Title: Chitin binding domain (ChtBD2) containing chtb-1 (chtb-1), Caenorhabditis elegans

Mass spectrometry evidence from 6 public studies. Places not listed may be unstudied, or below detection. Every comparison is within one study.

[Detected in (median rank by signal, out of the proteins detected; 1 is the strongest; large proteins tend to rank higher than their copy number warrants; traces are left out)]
• larva — #1700 of 3300 (1 study)
• L4 larva — #2400 of 6000 (1 study)
• whole organism — #2700 of 5200 (2 studies, 2000 to 3400)

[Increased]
• whole daf-2(e1370) mutant Caenorhabditis elegans larvae | L3 larvae (exiting dauer) vs dauer larvae | quantified only in L3 larva (n=3)
• whole Caenorhabditis elegans worms | ufd-3 mutant vs wild type | 1.9-fold (n=3)
• whole wild-type Caenorhabditis elegans worms grown on E. coli | metformin (100 mM) vs untreated, in wild-type worms | 1.5-fold (n=3)

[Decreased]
• 1-day-old adult Caenorhabditis elegans wild-type worms | cisplatin (300 ug/ml, 6 h) vs untreated | 21-fold (n=4)
• 1-day-old adult Caenorhabditis elegans sek-1 mutant worms | cisplatin (300 ug/ml, 6 h) vs untreated, in sek-1 mutants | 1.8-fold (n=4)